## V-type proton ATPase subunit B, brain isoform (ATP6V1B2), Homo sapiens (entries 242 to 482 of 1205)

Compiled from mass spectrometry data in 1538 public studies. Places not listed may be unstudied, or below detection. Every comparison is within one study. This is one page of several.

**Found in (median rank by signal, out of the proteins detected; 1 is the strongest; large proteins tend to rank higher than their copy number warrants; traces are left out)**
OCI-AML3 cells — no. 640 of 4300 (3 studies, 610 to 940)
placenta barrier model — no. 820 of 7000 (1 study)
lung endothelial cells — no. 910 of 8500 (1 study)
SH-SY5Y cells — no. 830 of 7100 (15 studies, middle half 550 to 1200)
colon goblet cells — no. 810 of 6800 (1 study)
dermal fibroblasts — no. 720 of 5300 (10 studies, middle half 510 to 910)
endothelial colony forming cells — no. 900 of 8300 (1 study)
sonicate fluid — no. 430 of 1900 (2 studies, 250 to 600)
MKL-1 cells (Homo sapiens with Merkel cell polyomavirus) — no. 620 of 3900 (1 study)
jejunal enteroids — no. 810 of 6700 (1 study)
WI-38 cells — no. 500 of 2500 (1 study)
adipocytes — no. 610 of 3700 (2 studies, 320 to 890)
induced hepatocytes — no. 760 of 5900 (1 study)
internal thoracic artery endothelial cells — no. 550 of 3000 (1 study)
urothelial cells — no. 870 of 7500 (1 study)
OMM2.3 cells — no. 570 of 3300 (1 study)
NIH:OVCAR-3 cells — no. 700 of 4900 (1 study)
pleura — no. 750 of 5500 (1 study)
brain endothelial cells — no. 940 of 8500 (1 study)
SK-MEL-239 cells — no. 690 of 4700 (1 study)
epidermal keratinocytes — no. 550 of 2900 (3 studies, 340 to 740)
urothelial cells (Homo sapiens with BK polyomavirus) — no. 880 of 7500 (1 study)
epidermis — no. 390 of 1400 (4 studies, 380 to 840)
blood outgrowth endothelial cells — no. 940 of 8300 (1 study)
GAMG cells — no. 860 of 7000 (2 studies, 740 to 970)
astrocytes (Homo sapiens with Severe acute respiratory syndrome coronavirus 2) — no. 770 of 5600 (1 study)
bronchial epithelial cells (Homo sapiens with Severe acute respiratory syndrome coronavirus 2) — no. 750 of 5400 (1 study)
testicular peritubular cells — no. 520 of 2600 (2 studies, 380 to 670)
NB4 cells — no. 730 of 4900 (2 studies, 340 to 1100)
U1 cells (Homo sapiens with Human immunodeficiency virus 1) — no. 830 of 6400 (1 study)
Hs 578T cells — no. 780 of 5600 (2 studies, 640 to 920)
Caco-2 cells (Homo sapiens with Severe acute respiratory syndrome coronavirus 2) — no. 740 of 5100 (4 studies, 670 to 1900)
SCaBER cells — no. 770 of 5400 (1 study)
honeycomb cyst airway — no. 620 of 3500 (1 study)
carotid artery — no. 490 of 2200 (1 study)
BJ-5ta cells — no. 840 of 6400 (1 study)
MEG-01 cells — no. 890 of 7300 (2 studies, 600 to 1200)
HFFF-TERT fibroblasts (Homo sapiens with Human betaherpesvirus 5) — no. 880 of 7000 (2 studies, 680 to 1100)
SW480 cells — no. 860 of 6700 (8 studies, middle half 770 to 930)
ovarian tumor — no. 900 of 7300 (3 studies, 760 to 1400)
SW1990 cells — no. 880 of 7000 (1 study)
MOLM-13 cells — no. 730 of 4800 (4 studies, 370 to 1000)
U937 cells — no. 770 of 5400 (6 studies, 720 to 1100)
VM-Cub-1 cells — no. 520 of 2400 (1 study)
HEK293 Flp-In cells — no. 970 of 8400 (1 study)
SK-N-SH cells (Homo sapiens with Severe acute respiratory syndrome coronavirus 2) — no. 720 of 4600 (1 study)
pancreatic stellate cells — no. 690 of 4200 (1 study)
dental pulp stem cells — no. 700 of 4400 (1 study)
22Rv1 cells — no. 760 of 5100 (9 studies, middle half 470 to 980)
astrocytes (Homo sapiens with Human immunodeficiency virus 1 with Severe acute respiratory syndrome coronavirus 2) — no. 800 of 5600 (1 study)
CHLA-266 cells — no. 560 of 2700 (1 study)
RPE1 cells — no. 590 of 3000 (5 studies, 530 to 1200)
pancreatic duct-like organoids — no. 770 of 5200 (2 studies, 570 to 970)
bone marrow — no. 670 of 3800 (2 studies, 660 to 680)
K562 cells — no. 830 of 5900 (23 studies, middle half 680 to 1000)
uterine fluid — no. 530 of 2400 (1 study)
proximal tubular epithelial cells — no. 860 of 6400 (1 study)
H9 embryonic stem cells — no. 730 of 4600 (1 study)
NCI-H660 cells — no. 1000 of 9500 (1 study)
Jurkat cells — no. 860 of 6300 (16 studies, middle half 830 to 990)
KM12SM cells — no. 880 of 6700 (1 study)
thyroid gland — no. 680 of 4000 (3 studies, 630 to 800)
cerebral organoids — no. 820 of 5700 (8 studies, middle half 520 to 840)
alveoli — no. 410 of 1400 (1 study)
mobilized peripheral blood CD34+ cells — no. 990 of 8300 (1 study)
lung — no. 600 of 3100 (11 studies, middle half 540 to 930)
Huh7 cells (Homo sapiens with MERS coronavirus) — no. 910 of 6900 (1 study)
786-O cells — no. 330 of 920 (2 studies, 150 to 510)
neural retina — no. 310 of 810 (1 study)
Ramos cells — no. 740 of 4500 (5 studies, 710 to 1100)
jejunal mucosa — no. 880 of 6400 (1 study)
glioblastoma stem cells — no. 600 of 2900 (2 studies, 340 to 850)
HFFF-TERT fibroblasts — no. 920 of 6900 (2 studies, 870 to 960)
RD cells — no. 970 of 7700 (2 studies, 810 to 1100)
BxPC-3 cells — no. 640 of 3300 (3 studies, 640 to 1300)
peripheral blood mononuclear cells — no. 860 of 5900 (5 studies, 420 to 1100)
breast tumor — no. 630 of 3200 (9 studies, middle half 540 to 880)
MRC-5 cells — no. 660 of 3500 (3 studies, 620 to 840)
liver endothelial cells — no. 1000 of 8400 (1 study)
SK-MEL-147 cells — no. 1000 of 8000 (1 study)
BT12 cells — no. 540 of 2400 (1 study)
myoblasts (Homo sapiens with Zika virus) — no. 640 of 3300 (1 study)
neuroblastoma cells — no. 690 of 3800 (1 study)
LNCaP cells — no. 790 of 5000 (8 studies, middle half 700 to 920)
jejunal enterocytes — no. 880 of 6200 (1 study)
A549-ACE2 cells — no. 850 of 5700 (3 studies, 700 to 1100)
menstrual blood-derived mesenchymal stem cells — no. 400 of 1300 (1 study)
PSN1 cells — no. 1100 of 8900 (1 study)
A549-ACE2 cells (Homo sapiens with Severe acute respiratory syndrome coronavirus 2) — no. 850 of 5700 (3 studies, 700 to 1100)
HPNE cells — no. 790 of 4900 (1 study)
KG-1a cells — no. 870 of 6000 (1 study)
LN-229 cells — no. 610 of 2900 (1 study)
cancer-associated fibroblasts — no. 930 of 6700 (2 studies, 460 to 1400)
dorsal subventricular zone — no. 320 of 770 (1 study)
aortic endothelial cells — no. 900 of 6100 (2 studies, 860 to 940)
A549 cells (Homo sapiens with Influenza A virus) — no. 970 of 7100 (4 studies, 820 to 1100)
small airway — no. 590 of 2600 (1 study)
blastocyst — no. 880 of 5800 (1 study)
MUTZ-3 cells — no. 750 of 4200 (1 study)
Ewing sarcoma xenograft tumors (Homo sapiens with Mus musculus) — no. 870 of 5600 (1 study)
liver metastasis — no. 970 of 7000 (1 study)
N/TERT-1 keratinocytes — no. 960 of 6900 (1 study)
cerebral arteries — no. 240 of 430 (1 study)
pancreatic cancer cells — no. 920 of 6300 (3 studies, 910 to 1500)
HFFF-TERT fibroblasts (Homo sapiens with Vaccinia virus) — no. 970 of 6900 (2 studies, 860 to 1100)
meninges — no. 610 of 2800 (2 studies, 270 to 960)
induced pluripotent stem cells — no. 970 of 7000 (20 studies, middle half 800 to 1200)
reticulocytes — no. 400 of 1200 (1 study)
meibomian gland carcinoma cells — no. 720 of 3800 (1 study)
OCI-AML2 cells — no. 850 of 5200 (2 studies, 630 to 1100)
A2780 cells — no. 1000 of 7300 (3 studies, 500 to 1000)
hepatocyte-like cells — no. 670 of 3300 (1 study)
293T cells (Homo sapiens with Severe acute respiratory syndrome coronavirus 2) — no. 1000 of 7600 (1 study)
RPTEC/TERT1 cells — no. 740 of 4000 (1 study)
transplanted colon organoids — no. 800 of 4700 (1 study)
hESC-derived organoids — no. 990 of 7200 (1 study)
skin fibroblasts — no. 750 of 4100 (9 studies, middle half 560 to 880)
HFFF2 cells — no. 960 of 6700 (1 study)
metastatic tumor — no. 540 of 2100 (1 study)
U-87 MG cells — no. 850 of 5200 (4 studies, 340 to 1200)
red blood cells — no. 340 of 800 (4 studies, 200 to 420)
bronchial epithelial cells — no. 720 of 3700 (3 studies, 500 to 730)
OCI cells — no. 640 of 2900 (1 study)
nasal mucosa — no. 750 of 4000 (1 study)
iPSC-derived podocytes — no. 700 of 3400 (1 study)
granulosa cells — no. 760 of 4000 (4 studies, 380 to 1200)
colorectal tumor — no. 760 of 4000 (5 studies, 380 to 1000)
GP2d cells — no. 950 of 6200 (1 study)
tear fluid and conjunctival cells — no. 400 of 1100 (1 study)
adrenal gland — no. 950 of 6300 (3 studies, 640 to 990)
alveolar type 2 epithelial cells — no. 610 of 2600 (1 study)
skin — no. 680 of 3200 (12 studies, middle half 470 to 840)
VCaP cells — no. 960 of 6300 (2 studies, 750 to 1200)
MFM223 and MDA-MB-231 cells — no. 1000 of 6900 (1 study)
lymphoblastoid cells — no. 730 of 3600 (2 studies, 680 to 780)
THP-1 macrophages (Homo sapiens with Vaccinia virus) — no. 1000 of 7200 (1 study)
pericytes (Homo sapiens with Severe acute respiratory syndrome coronavirus 2) — no. 980 of 6500 (1 study)
pericytes (Homo sapiens with Human immunodeficiency virus 1 with Severe acute respiratory syndrome coronavirus 2) — no. 980 of 6500 (1 study)
HFF-1 cells — no. 830 of 4700 (4 studies, 510 to 1300)
pelvis — no. 900 of 5400 (1 study)
head and neck squamous cell carcinoma tumor — no. 1200 of 9200 (1 study)
platelets — no. 680 of 3100 (7 studies, 510 to 980)
BT-549 cells — no. 940 of 5900 (4 studies, 740 to 1300)
CD8+ CAR-T cells — no. 980 of 6400 (1 study)
HL-60 cells — no. 830 of 4600 (6 studies, 400 to 1300)
LNCaP AI cells — no. 1000 of 6700 (1 study)
tear fluid — no. 640 of 2700 (6 studies, 520 to 740)
vertebra — no. 940 of 5700 (1 study)
intervertebral disc — no. 460 of 1400 (1 study)
bone marrow mesenchymal stem cells — no. 790 of 4000 (3 studies, 480 to 1200)
skin mast cells — no. 670 of 2900 (1 study)
teratoma — no. 730 of 3400 (1 study)
trophectoderm-like cells — no. 1200 of 8600 (1 study)
bone marrow mesenchymal stromal cells — no. 870 of 4800 (2 studies, 630 to 1100)
SW1463 cells — no. 1200 of 8600 (1 study)
KM12L4a cells — no. 940 of 5600 (1 study)
AC16 cells — no. 1000 of 6500 (2 studies, 620 to 1400)
colon — no. 830 of 4300 (8 studies, middle half 530 to 880)
Patu-T cells — no. 660 of 2800 (1 study)
WaGa cells (Homo sapiens with Merkel cell polyomavirus) — no. 810 of 4200 (1 study)
urothelial tumoroids — no. 780 of 3800 (1 study)
coronary artery endothelial cells — no. 790 of 3900 (4 studies, 430 to 1200)
Ishikawa cells — no. 920 of 5400 (2 studies, 740 to 1100)
iPSC-derived neuronal cells — no. 1100 of 7600 (1 study)
brain organoids (Homo sapiens with Oropouche virus) — no. 910 of 5200 (1 study)
oral squamous cell carcinoma tissue — no. 520 of 1700 (1 study)
PLB-985 cells — no. 970 of 5900 (1 study)
umbilical vein endothelial cells — no. 810 of 4100 (6 studies, 630 to 1000)
HEL cells — no. 940 of 5500 (1 study)
Kasumi-1 cells — no. 850 of 4500 (3 studies, 630 to 1000)
HUVEC — no. 990 of 6000 (7 studies, 620 to 1200)
colorectal adenoma — no. 920 of 5200 (2 studies, 890 to 950)
HEL92.1.7 cells — no. 980 of 5800 (1 study)
anterior lens capsule — no. 950 of 5500 (1 study)
PNT1A cells — no. 930 of 5300 (1 study)
NB1 cells — no. 1200 of 8300 (2 studies, 980 to 1400)
neurons — no. 980 of 5800 (1 study)
SK-N-BE(2) cells (Homo sapiens with Human alphaherpesvirus 3) — no. 960 of 5600 (1 study)
UT-7 cells — no. 990 of 5900 (1 study)
Hs68 cells — no. 440 of 1200 (1 study)
T-REx-293 cells — no. 1100 of 7100 (2 studies, 890 to 1300)
293T cells — no. 950 of 5400 (2 studies, 820 to 1100)
NCI-H929 cells — no. 1200 of 8500 (1 study)
Huh7 cells — no. 1100 of 6900 (13 studies, middle half 940 to 1200)
HEK293 cells — no. 970 of 5500 (51 studies, middle half 820 to 1100)
cancer cell lines — no. 1100 of 6900 (2 studies, 700 to 1500)
CD34+ bone marrow cells — no. 840 of 4100 (1 study)
H226 cells — no. 730 of 3100 (1 study)
SW620 cells — no. 930 of 5000 (6 studies, 720 to 1400)
LS174T cells — no. 900 of 4700 (2 studies, 640 to 1200)
lymphoma cell lines — no. 1200 of 9100 (1 study)
sural nerve — no. 400 of 920 (1 study)
Caki-1 cells — no. 620 of 2200 (1 study)
HFFF-TERT fibroblasts (Homo sapiens with human cytomegalovirus) — no. 1000 of 5800 (1 study)
colon mucosa — no. 800 of 3700 (4 studies, 670 to 1100)
myoblasts — no. 680 of 2700 (2 studies, 590 to 780)
SK-N-SH cells — no. 760 of 3300 (1 study)
HFE145 cells — no. 640 of 2400 (1 study)
BLM cells — no. 1200 of 7700 (1 study)
lateral ganglionic eminence — no. 370 of 770 (1 study)
cartilage chondrocytes — no. 740 of 3100 (1 study)
prostate tumor xenograft — no. 510 of 1500 (1 study)
SaOS-2 cells — no. 970 of 5400 (2 studies, 920 to 1000)
enteroids — no. 1100 of 6300 (1 study)
dermal microvascular endothelial cells — no. 1100 of 6700 (2 studies, 980 to 1200)
oral squamous cell carcinoma — no. 900 of 4600 (1 study)
Huh7 cells (Homo sapiens with SARS coronavirus) — no. 1100 of 6500 (1 study)
GSC456 glioblastoma stem cells — no. 1100 of 7000 (1 study)
ARPE-19 cells — no. 1100 of 6600 (2 studies)
ReN-derived astrocytes — no. 640 of 2300 (1 study)
MIA PaCa-2 cells — no. 960 of 5200 (11 studies, middle half 860 to 1100)
HBEC3-KT cells — no. 910 of 4600 (1 study)
HFF-1 cells (Homo sapiens with Monkeypox virus) — no. 740 of 3000 (1 study)
mammary epithelial and breast cancer cell lines — no. 880 of 4300 (1 study)
liver sinusoidal endothelial cells — no. 1100 of 6800 (1 study)
MEL202 R625G-DEG cells — no. 1200 of 7900 (1 study)
luminal progenitor cells — no. 1000 of 5800 (1 study)
SET-2 cells — no. 1000 of 5900 (1 study)
differentiated neural progenitor cells — no. 1000 of 5900 (1 study)
T cells — no. 820 of 3700 (7 studies, 610 to 1500)
embryonic stem cells — no. 1100 of 7100 (6 studies, 560 to 1600)
adipose tissue mast cells — no. 740 of 3000 (1 study)
KYSE-270 cells — no. 1200 of 8300 (1 study)
BEAS-2B cells — no. 980 of 5100 (2 studies, 820 to 1100)
CuFi-5 cells — no. 830 of 3700 (1 study)
breast cell lines — no. 660 of 2300 (1 study)
RKO cells — no. 1000 of 5600 (8 studies, middle half 790 to 1500)
cortical plate — no. 700 of 2600 (1 study)
stem cell-derived cerebral organoids — no. 1000 of 5600 (1 study)
RS4;11 cells — no. 1100 of 5800 (1 study)
telencephalic organoids — no. 1100 of 5900 (1 study)
fibroblasts (Homo sapiens with human cytomegalovirus) — no. 1100 of 6600 (1 study)
MO3.13 cells — no. 780 of 3200 (1 study)
LUHMES cells — no. 950 of 4700 (2 studies, 870 to 1000)
urinary bladder — no. 770 of 3100 (2 studies, 150 to 1400)
trophectoderm stem cells — no. 760 of 3000 (1 study)
double-positive cells — no. 1100 of 5800 (1 study)
BJ fibroblasts — no. 700 of 2500 (1 study)
urine — no. 660 of 2300 (2 studies, 490 to 840)
TIG-3 cells — no. 1100 of 6700 (1 study)
skin-derived mast cells — no. 900 of 4100 (1 study)